## Bos taurus ZFR (Zinc finger RNA binding protein)

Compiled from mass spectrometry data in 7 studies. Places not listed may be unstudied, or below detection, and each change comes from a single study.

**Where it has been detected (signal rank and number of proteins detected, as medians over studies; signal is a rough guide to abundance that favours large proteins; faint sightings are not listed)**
• myoblasts | #2000 of 4800 (1 study)
• testis | #2100 of 4400 (1 study)
• MDBK cells | #1800 of 3100 (1 study)
• MDBK cells (Bos taurus with Caprine alphaherpesvirus 1) | #1900 of 3100 (1 study)
• anterior pituitary | #2200 of 3800 (1 study)
• arcuate nucleus | #2500 of 4300 (1 study)
• granulosa cells | #2800 of 4100 (1 study)
• kidney | #3500 of 5200 (1 study)

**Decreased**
• conventional differentiation medium vs undifferentiated myoblasts in myoblast medium, in primary bovine myoblast lines derived from skeletal muscle and expanded in culture: 1.4× (n=2)